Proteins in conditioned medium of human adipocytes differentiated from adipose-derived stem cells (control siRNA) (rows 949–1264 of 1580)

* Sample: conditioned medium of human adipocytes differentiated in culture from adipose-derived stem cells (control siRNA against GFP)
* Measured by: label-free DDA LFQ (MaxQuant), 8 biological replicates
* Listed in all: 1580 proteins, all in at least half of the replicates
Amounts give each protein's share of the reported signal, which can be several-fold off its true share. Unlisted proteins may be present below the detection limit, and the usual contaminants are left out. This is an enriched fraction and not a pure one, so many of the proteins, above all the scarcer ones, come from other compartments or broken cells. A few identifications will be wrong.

| symbol | protein name | share (ppm) |
| --- | --- | --- |
| RPE | Ribulose-phosphate 3-epimerase | 20 |
| PFN2 | Profilin-2 | 20 |
| KPNA4 | Importin subunit alpha-3 | 20 |
| IL6ST | Interleukin-6 receptor subunit beta | 20 |
| MAPK14 | Mitogen-activated protein kinase 14 | 20 |
| XPO1 | Exportin-1 | 20 |
| PSMD12 | 26S proteasome non-ATPase regulatory subunit 12 | 20 |
| SEC24C | Protein transport protein Sec24C | 19 |
| AP1M1 | AP-1 complex subunit mu-1 | 19 |
| SEMA3C | Semaphorin-3C | 19 |
| IGSF10 | Immunoglobulin superfamily member 10 | 19 |
| ELOB | Elongin-B | 19 |
| ALDH16A1 | Aldehyde dehydrogenase family 16 member A1 | 19 |
| LACTB2 | Endoribonuclease LACTB2 | 19 |
| TPR | Nucleoprotein TPR | 19 |
| TNKS1BP1 | 182 kDa tankyrase-1-binding protein | 19 |
| EIF2S1 | Eukaryotic translation initiation factor 2 subunit 1 | 19 |
| ADAMTS5 | A disintegrin and metalloproteinase with thrombospondin motifs 5 | 19 |
| CIRBP | Cold-inducible RNA-binding protein | 19 |
| GPC6 | Glypican-6 | 19 |
| TWSG1 | Twisted gastrulation protein homolog 1 | 19 |
| ERO1A | ERO1-like protein alpha | 19 |
| FUS | RNA-binding protein FUS | 19 |
| MAT2A | S-adenosylmethionine synthase isoform type-2 | 19 |
| PDGFC | Platelet-derived growth factor C | 19 |
| AHSA1 | Activator of 90 kDa heat shock protein ATPase homolog 1 | 19 |
| EHD1/EHD3 | EH domain-containing protein 1 | 19 |
| ADAMTS7 | A disintegrin and metalloproteinase with thrombospondin motifs 7 | 18 |
| SNRPD1 | Small nuclear ribonucleoprotein Sm D1 | 18 |
| CLN5 | Bis(monoacylglycero)phosphate synthase CLN5 | 18 |
| TOM1 | Target of Myb1 membrane trafficking protein | 18 |
| GFPT1 | Glutamine--fructose-6-phosphate aminotransferase [isomerizing] 1 | 18 |
| GBP1 | Guanylate-binding protein 1 | 18 |
| PTPRS | Receptor-type tyrosine-protein phosphatase S | 18 |
| SARS1 | Serine--tRNA ligase, cytoplasmic | 18 |
| IDI1 | Isopentenyl-diphosphate Delta-isomerase 1 | 18 |
| PYCARD | Apoptosis-associated speck-like protein containing a CARD | 18 |
| GLUD1/GLUD2 | Glutamate dehydrogenase 1, mitochondrial | 18 |
| CHST14 | Carbohydrate sulfotransferase 14 | 18 |
| PRRC1 | Protein PRRC1 | 18 |
| COX5B | Cytochrome c oxidase subunit 5B, mitochondrial | 18 |
| IMPA1 | Inositol monophosphatase 1 | 18 |
| TFPI | Tissue factor pathway inhibitor | 17 |
| LXN | Latexin | 17 |
| PSG4 | Pregnancy-specific beta-1-glycoprotein 4 | 17 |
| RIDA | 2-iminobutanoate/2-iminopropanoate deaminase | 17 |
| ACADVL | Very long-chain specific acyl-CoA dehydrogenase, mitochondrial | 17 |
| QDPR | Dihydropteridine reductase | 17 |
| NEU1 | Sialidase-1 | 17 |
| CRKL | Crk-like protein | 17 |
| ESYT1 | Extended synaptotagmin-1 | 17 |
| LNPEP | Leucyl-cystinyl aminopeptidase | 17 |
| CA2 | Carbonic anhydrase 2 | 17 |
| CAPRIN1 | Caprin-1 | 17 |
| MXRA5 | Matrix-remodeling-associated protein 5 | 16 |
| PDLIM1 | PDZ and LIM domain protein 1 | 16 |
| APMAP | Adipocyte plasma membrane-associated protein | 16 |
| H2BC26/H2BC21/H2BC3/… | Histone H2B type 3-B | 16 |
| CTNNB1 | Catenin beta-1 | 16 |
| RBM3 | RNA-binding protein 3 | 16 |
| CANT1 | Soluble calcium-activated nucleotidase 1 | 16 |
| UBA2 | SUMO-activating enzyme subunit 2 | 16 |
| ORM1 | Alpha-1-acid glycoprotein 1 | 16 |
| HDLBP | Vigilin | 16 |
| NT5E | 5'-nucleotidase | 16 |
| COL21A1 | Collagen alpha-1(XXI) chain | 16 |
| ESD | S-formylglutathione hydrolase | 16 |
| G3BP1 | Ras GTPase-activating protein-binding protein 1 | 16 |
| HNRNPL | Heterogeneous nuclear ribonucleoprotein L | 16 |
| GABARAP/GABARAPL1 | Gamma-aminobutyric acid receptor-associated protein | 16 |
| AP2A2 | AP-2 complex subunit alpha-2 | 16 |
| PSPH | Phosphoserine phosphatase | 16 |
| NACA | Nascent polypeptide-associated complex subunit alpha | 15 |
| CNBP | CCHC-type zinc finger nucleic acid binding protein | 15 |
| UBE2V2 | Ubiquitin-conjugating enzyme E2 variant 2 | 15 |
| MIX23 | Protein MIX23 | 15 |
| EIF3F | Eukaryotic translation initiation factor 3 subunit F | 15 |
| PSMC4 | 26S proteasome regulatory subunit 6B | 15 |
| MOXD1 | DBH-like monooxygenase protein 1 | 15 |
| RAB2A/RAB2B | Ras-related protein Rab-2A | 15 |
| UBE2H | Ubiquitin-conjugating enzyme E2 H | 15 |
| DERA | Deoxyribose-phosphate aldolase | 15 |
| EDF1 | Endothelial differentiation-related factor 1 | 15 |
| THOP1 | Thimet oligopeptidase | 15 |
| EIF3M | Eukaryotic translation initiation factor 3 subunit M | 15 |
| DMKN | Dermokine | 14 |
| NAP1L1 | Nucleosome assembly protein 1-like 1 | 14 |
| NDST1 | Bifunctional heparan sulfate N-deacetylase/N-sulfotransferase 1 | 14 |
| CYGB | Cytoglobin | 14 |
| KHSRP | Far upstream element-binding protein 2 | 14 |
| MOB1A/MOB1B | MOB kinase activator 1A | 14 |
| SNED1 | Sushi, nidogen and EGF-like domain-containing protein 1 | 14 |
| CTTN | Src substrate cortactin | 14 |
| PFDN5 | Prefoldin subunit 5 | 14 |
| PFDN1 | Prefoldin subunit 1 | 14 |
| HIBADH | 3-hydroxyisobutyrate dehydrogenase, mitochondrial | 14 |
| CAPZA2 | F-actin-capping protein subunit alpha-2 | 14 |
| MAN2B2 | Epididymis-specific alpha-mannosidase | 14 |
| ACP2 | Lysosomal acid phosphatase | 14 |
| COLGALT1 | Procollagen galactosyltransferase 1 | 14 |
| TRIM28 | Transcription intermediary factor 1-beta | 14 |
| SCFD1 | Sec1 family domain-containing protein 1 | 14 |
| VAT1L | Synaptic vesicle membrane protein VAT-1 homolog-like | 14 |
| SEC13 | Protein SEC13 homolog | 14 |
| TNPO1 | Transportin-1 | 14 |
| IRGQ | Immunity-related GTPase family Q protein | 14 |
| CBX1 | Chromobox protein homolog 1 | 14 |
| UFC1 | Ubiquitin-fold modifier-conjugating enzyme 1 | 14 |
| COX6B1 | Cytochrome c oxidase subunit 6B1 | 14 |
| PPP1R7 | Protein phosphatase 1 regulatory subunit 7 | 14 |
| NONO | Non-POU domain-containing octamer-binding protein | 13 |
| NEO1 | Neogenin | 13 |
| MGAT2 | Alpha-1,6-mannosyl-glycoprotein 2-beta-N-acetylglucosaminyltransferase | 13 |
| EIF4A1 | Eukaryotic initiation factor 4A-I | 13 |
| COLEC12 | Collectin-12 | 13 |
| HMGN3 | High mobility group nucleosome-binding domain-containing protein 3 | 13 |
| MESD | LRP chaperone MESD | 13 |
| EIF4B | Eukaryotic translation initiation factor 4B | 13 |
| RAC1/RAC2/RAC3 | Ras-related C3 botulinum toxin substrate 1 | 13 |
| DARS1 | Aspartate--tRNA ligase, cytoplasmic | 13 |
| PDCD5 | Programmed cell death protein 5 | 13 |
| CPOX | Oxygen-dependent coproporphyrinogen-III oxidase, mitochondrial | 13 |
| PSME3 | Proteasome activator complex subunit 3 | 13 |
| TBCB | Tubulin-folding cofactor B | 13 |
| HNRNPF | Heterogeneous nuclear ribonucleoprotein F | 13 |
| DCUN1D1 | DCN1-like protein 1 | 13 |
| ENOPH1 | Enolase-phosphatase E1 | 13 |
| EWSR1 | RNA-binding protein EWS | 13 |
| ADD1 | Alpha-adducin | 13 |
| UTRN | Utrophin | 13 |
| COPS8 | COP9 signalosome complex subunit 8 | 13 |
| CHORDC1 | Cysteine and histidine-rich domain-containing protein 1 | 13 |
| TGFB1 | Transforming growth factor beta-1 proprotein | 12 |
| CNN3 | Calponin-3 | 12 |
| PCNA | Proliferating cell nuclear antigen | 12 |
| PPA1 | Inorganic pyrophosphatase | 12 |
| PGP | Glycerol-3-phosphate phosphatase | 12 |
| UBFD1 | Ubiquitin domain-containing protein UBFD1 | 12 |
| RPS16 | Small ribosomal subunit protein uS9 | 12 |
| ADAM17 | Disintegrin and metalloproteinase domain-containing protein 17 | 12 |
| CANX | Calnexin | 12 |
| CAV1 | Caveolin-1 | 12 |
| UROD | Uroporphyrinogen decarboxylase | 12 |
| PRG4 | Proteoglycan 4 | 12 |
| PSMD14 | 26S proteasome non-ATPase regulatory subunit 14 | 12 |
| ADAMTSL4 | ADAMTS-like protein 4 | 12 |
| PARP1 | Poly [ADP-ribose] polymerase 1 | 12 |
| SND1 | Staphylococcal nuclease domain-containing protein 1 | 12 |
| GLG1 | Golgi apparatus protein 1 | 12 |
| PDCD6 | Programmed cell death protein 6 | 12 |
| SORD | Sorbitol dehydrogenase | 12 |
| ADAMTS12 | A disintegrin and metalloproteinase with thrombospondin motifs 12 | 12 |
| PPT1 | Palmitoyl-protein thioesterase 1 | 12 |
| STMN1 | Stathmin | 12 |
| OS9 | Protein OS-9 | 11 |
| EFHD2 | EF-hand domain-containing protein D2 | 11 |
| UBLCP1 | Ubiquitin-like domain-containing CTD phosphatase 1 | 11 |
| IGF2 | Insulin-like growth factor 2 | 11 |
| RPS28 | Small ribosomal subunit protein eS28 | 11 |
| KIF5B | Kinesin-1 heavy chain | 11 |
| PSMD7 | 26S proteasome non-ATPase regulatory subunit 7 | 11 |
| CUL3 | Cullin-3 | 11 |
| MTPN | Myotrophin | 11 |
| SEPTIN8 | Septin-8 | 11 |
| GALNT10 | Polypeptide N-acetylgalactosaminyltransferase 10 | 11 |
| PDLIM7 | PDZ and LIM domain protein 7 | 11 |
| CTSK | Cathepsin K | 11 |
| EXTL2 | Exostosin-like 2 | 11 |
| OSBP | Oxysterol-binding protein 1 | 11 |
| LHPP | Phospholysine phosphohistidine inorganic pyrophosphate phosphatase | 11 |
| MAP1LC3B/MAP1LC3B2/MAP1LC3A | Microtubule-associated protein 1 light chain 3 beta | 11 |
| RMDN3 | Regulator of microtubule dynamics protein 3 | 11 |
| RANGAP1 | Ran GTPase-activating protein 1 | 11 |
| NECAP2 | Adaptin ear-binding coat-associated protein 2 | 11 |
| B3GNT2 | N-acetyllactosaminide beta-1,3-N-acetylglucosaminyltransferase 2 | 11 |
| ADI1 | Acireductone dioxygenase | 11 |
| LAIR1 | Leukocyte-associated immunoglobulin-like receptor 1 | 11 |
| GRHPR | Glyoxylate reductase/hydroxypyruvate reductase | 11 |
| PRPF19 | Pre-mRNA-processing factor 19 | 11 |
| COPZ1 | Coatomer subunit zeta-1 | 10 |
| CDC42 | Cell division control protein 42 homolog | 10 |
| NAPA | Alpha-soluble NSF attachment protein | 10 |
| CNTFR | Ciliary neurotrophic factor receptor subunit alpha | 10 |
| ECHS1 | Enoyl-CoA hydratase, mitochondrial | 10 |
| NLN | Neurolysin, mitochondrial | 10 |
| PITHD1 | PITH domain-containing protein 1 | 10 |
| NIF3L1 | NIF3-like protein 1 | 10 |
| S100A16 | Protein S100-A16 | 10 |
| TXN2 | Thioredoxin, mitochondrial | 10 |
| HNRNPAB | Heterogeneous nuclear ribonucleoprotein A/B | 10 |
| UBR4 | E3 ubiquitin-protein ligase UBR4 | 10 |
| PPCS | Phosphopantothenate--cysteine ligase | 9.9 |
| CCAR2 | Cell cycle and apoptosis regulator protein 2 | 9.9 |
| ALCAM | CD166 antigen | 9.9 |
| FRAS1 | Extracellular matrix organizing protein FRAS1 | 9.8 |
| NENF | Neudesin | 9.7 |
| RHOA | Transforming protein RhoA | 9.7 |
| LZIC | Protein LZIC | 9.7 |
| SCRN2 | Secernin-2 | 9.7 |
| NECTIN2 | Nectin-2 | 9.6 |
| PEA15 | Astrocytic phosphoprotein PEA-15 | 9.6 |
| STRAP | Serine-threonine kinase receptor-associated protein | 9.6 |
| SERPINB8 | Serpin B8 | 9.6 |
| ETFB | Electron transfer flavoprotein subunit beta | 9.6 |
| VPS26B | Vacuolar protein sorting-associated protein 26B | 9.5 |
| UBQLN2/UBQLN1 | Ubiquilin-2 | 9.4 |
| CHMP4B | Charged multivesicular body protein 4b | 9.3 |
| VCAM1 | Vascular cell adhesion protein 1 | 9.3 |
| CRIP2 | Cysteine-rich protein 2 | 9.2 |
| TIPRL | TIP41-like protein | 9.2 |
| OLFML2B | Olfactomedin-like protein 2B | 9.2 |
| COPZ2 | Coatomer subunit zeta-2 | 9.2 |
| PSMD4 | 26S proteasome non-ATPase regulatory subunit 4 | 9.1 |
| COX5A | Cytochrome c oxidase subunit 5A, mitochondrial | 9 |
| SEPHS1 | Selenide, water dikinase 1 | 9 |
| C11orf54 | Ester hydrolase C11orf54 | 9 |
| BCAT2 | Branched-chain-amino-acid aminotransferase, mitochondrial | 8.9 |
| SYNE3 | Nesprin-3 | 8.8 |
| EIF3H | Eukaryotic translation initiation factor 3 subunit H | 8.8 |
| QARS1 | Glutamine--tRNA ligase | 8.7 |
| SF3B2 | Splicing factor 3B subunit 2 | 8.6 |
| BBOX1 | Gamma-butyrobetaine dioxygenase | 8.6 |
| SF3B4 | Splicing factor 3B subunit 4 | 8.6 |
| SGCE | Epsilon-sarcoglycan | 8.6 |
| UBXN1 | UBX domain-containing protein 1 | 8.6 |
| SELENOM | Selenoprotein M | 8.5 |
| SUMO1/SUMO1P1 | Small ubiquitin-related modifier 1 | 8.5 |
| ADAMTS15 | A disintegrin and metalloproteinase with thrombospondin motifs 15 | 8.4 |
| RPS11 | Small ribosomal subunit protein uS17 | 8.3 |
| CBR3 | Carbonyl reductase [NADPH] 3 | 8.3 |
| FAHD2A/FAHD2B | Oxaloacetate tautomerase FAHD2A, mitochondrial | 8.3 |
| DDX42 | ATP-dependent RNA helicase DDX42 | 8.3 |
| SETX | Probable helicase senataxin | 8.2 |
| ST3GAL1 | CMP-N-acetylneuraminate-beta-galactosamide-alpha-2,3-sialyltransferase 1 | 8.2 |
| NPEPL1 | Probable aminopeptidase NPEPL1 | 8.2 |
| POMGNT1 | Protein O-linked-mannose beta-1,2-N-acetylglucosaminyltransferase 1 | 8.1 |
| VEGFC | Vascular endothelial growth factor C | 8.1 |
| FABP3 | Fatty acid-binding protein, heart | 8 |
| PGM3 | Phosphoacetylglucosamine mutase | 8 |
| TRIOBP | TRIO and F-actin-binding protein | 8 |
| ALDH1L1 | Cytosolic 10-formyltetrahydrofolate dehydrogenase | 7.9 |
| MBTPS1 | Membrane-bound transcription factor site-1 protease | 7.8 |
| ANGPTL8 | Angiopoietin-like protein 8 | 7.8 |
| RARS1 | Arginine--tRNA ligase, cytoplasmic | 7.8 |
| THBS3 | Thrombospondin-3 | 7.8 |
| HMBS | Porphobilinogen deaminase | 7.8 |
| RPS5 | Small ribosomal subunit protein uS7 | 7.7 |
| EIF3K | Eukaryotic translation initiation factor 3 subunit K | 7.6 |
| PBDC1 | Protein PBDC1 | 7.6 |
| UBE2R2 | Ubiquitin-conjugating enzyme E2 R2 | 7.6 |
| ATP6V1G1 | V-type proton ATPase subunit G 1 | 7.6 |
| IL6 | Interleukin-6 | 7.6 |
| CAMK1 | Calcium/calmodulin-dependent protein kinase type 1 | 7.5 |
| TOLLIP | Toll-interacting protein | 7.5 |
| ME2 | NAD-dependent malic enzyme, mitochondrial | 7.5 |
| PLD3 | 5'-3' exonuclease PLD3 | 7.5 |
| SHMT1 | Serine hydroxymethyltransferase, cytosolic | 7.5 |
| LAMA5 | Laminin subunit alpha-5 | 7.4 |
| LRRN4CL | LRRN4 C-terminal-like protein | 7.4 |
| RBBP9 | Serine hydrolase RBBP9 | 7.4 |
| STAT1 | Signal transducer and activator of transcription 1-alpha/beta | 7.4 |
| GALNT16 | Polypeptide N-acetylgalactosaminyltransferase 16 | 7.4 |
| HMGA2 | High mobility group protein HMGI-C | 7.3 |
| NFU1 | NFU1 iron-sulfur cluster scaffold homolog, mitochondrial | 7.3 |
| HGS | Hepatocyte growth factor-regulated tyrosine kinase substrate | 7.3 |
| MACROH2A1 | Core histone macro-H2A.1 | 7.3 |
| FSTL3 | Follistatin-related protein 3 | 7.2 |
| SAE1 | SUMO-activating enzyme subunit 1 | 7.2 |
| ENG | Endoglin | 7.2 |
| PPP2CA/PPP2CB | Serine/threonine-protein phosphatase 2A catalytic subunit alpha isoform | 7.2 |
| SUGT1 | Protein SGT1 homolog | 7.2 |
| PSMD8 | 26S proteasome non-ATPase regulatory subunit 8 | 7.2 |
| DCPS | m7GpppX diphosphatase | 7.2 |
| LSM8 | U6 snRNA-associated Sm-like protein LSm8 | 7.1 |
| SBDS | Ribosome maturation protein SBDS | 7.1 |
| TRAP1 | Heat shock protein 75 kDa, mitochondrial | 7 |
| PURB | Transcriptional regulator protein Pur-beta | 7 |
| LAMTOR1 | Ragulator complex protein LAMTOR1 | 7 |
| PCBD1 | Pterin-4-alpha-carbinolamine dehydratase | 7 |
| DTD1 | D-aminoacyl-tRNA deacylase 1 | 7 |
| SNRPE | Small nuclear ribonucleoprotein E | 7 |
| EIF4H | Eukaryotic translation initiation factor 4H | 6.9 |
| DNAJB11 | DnaJ homolog subfamily B member 11 | 6.9 |
| LIN7C/LIN7A | Protein lin-7 homolog C | 6.9 |
| DPP4 | Dipeptidyl peptidase 4 | 6.9 |
| IPO7 | Importin-7 | 6.9 |
| PSMB9 | Proteasome subunit beta type-9 | 6.7 |
| BAG2 | BAG family molecular chaperone regulator 2 | 6.7 |
| SMPD1 | Sphingomyelin phosphodiesterase | 6.7 |
| RBM8A | RNA-binding protein 8A | 6.7 |
| APOL2 | Apolipoprotein L2 | 6.6 |
| FNTA | Protein farnesyltransferase/geranylgeranyltransferase type-1 subunit alpha | 6.6 |
| SGTA | Small glutamine-rich tetratricopeptide repeat-containing protein alpha | 6.6 |
| LGMN | Legumain | 6.5 |
| OXCT1 | Succinyl-CoA:3-ketoacid coenzyme A transferase 1, mitochondrial | 6.5 |
| PLIN1 | Perilipin-1 | 6.4 |
| PPA2 | Inorganic pyrophosphatase 2, mitochondrial | 6.4 |
| MAT2B | Methionine adenosyltransferase 2 subunit beta | 6.4 |
| FHL3 | Four and a half LIM domains protein 3 | 6.4 |
| SERPINB9 | Serpin B9 | 6.4 |
| MAN2A2 | Alpha-mannosidase 2x | 6.4 |
| EPS15L1 | Epidermal growth factor receptor substrate 15-like 1 | 6.4 |
| ADD3 | Gamma-adducin | 6.3 |
| ISG15 | Ubiquitin-like protein ISG15 | 6.3 |
| PSMC5 | 26S proteasome regulatory subunit 8 | 6.3 |
| HMCN1 | Hemicentin-1 | 6.3 |
| SCARB2 | Lysosome membrane protein 2 | 6.2 |
| KANK2 | KN motif and ankyrin repeat domain-containing protein 2 | 6.2 |
| ELOC | Elongin-C | 6.2 |
| SCRN3 | Secernin-3 | 6.2 |
| NME3 | Nucleoside diphosphate kinase 3 | 6.1 |
| TARS1 | Threonine--tRNA ligase 1, cytoplasmic | 6.1 |
| ETFA | Electron transfer flavoprotein subunit alpha, mitochondrial | 6.1 |
| TSNAX | Translin-associated protein X | 6.1 |
| WFS1 | Wolframin | 6.1 |
| ACTN3 | Alpha-actinin-3 | 6 |